Title: Tcea2 – Transcription elongation factor A protein 2, Mus musculus [Q9QVN7]

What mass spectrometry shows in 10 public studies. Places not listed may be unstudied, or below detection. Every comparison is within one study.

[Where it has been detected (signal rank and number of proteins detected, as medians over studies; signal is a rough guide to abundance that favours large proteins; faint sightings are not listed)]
• rod photoreceptors  no. 220 of 1100 (1 study)
• round spermatids  no. 1400 of 6100 (2 studies)
• testis  no. 2600 of 5900 (5 studies, 1900 to 7000)
• spermatocytes  no. 3800 of 7000 (1 study)

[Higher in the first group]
• midostaurin (100 nM, 24 h) vs untreated [subcellular fractions of mouse Ba/F3 cells expressing FLT3-ITD in the juxtamembrane domain]: 3.6-fold (n=3)
• early pachytene vs zygotene spermatocytes [sorted male germ cells from mouse testis]: 2.2-fold (n=3)

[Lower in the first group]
• NHWD870 (4 mg/kg, 3 weeks) vs untreated [testis of six-week-old male C57 mice]: 1.4-fold (n=3)